## SPPL4 Signal peptide peptidase-like 4, Arabidopsis thaliana [Q0WMJ8]

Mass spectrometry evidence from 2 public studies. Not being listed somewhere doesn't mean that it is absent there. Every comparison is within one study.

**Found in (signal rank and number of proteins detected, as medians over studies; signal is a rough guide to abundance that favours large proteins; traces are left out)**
seed | no. 5200 of 7800 (1 study)

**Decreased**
imbibed (48 h) vs after-ripened seeds, monosomal fraction — seeds of Arabidopsis thaliana accession Col-0 — 13-fold (n=3)
imbibed (48 h) vs freshly harvested seeds, polysomal fraction — seeds of Arabidopsis thaliana accession Col-0 — 5.2-fold (n=3)
imbibed (48 h) vs after-ripened seeds, monosomal fraction — seeds of Arabidopsis thaliana accession Cvi-0 — 7.4-fold (n=3)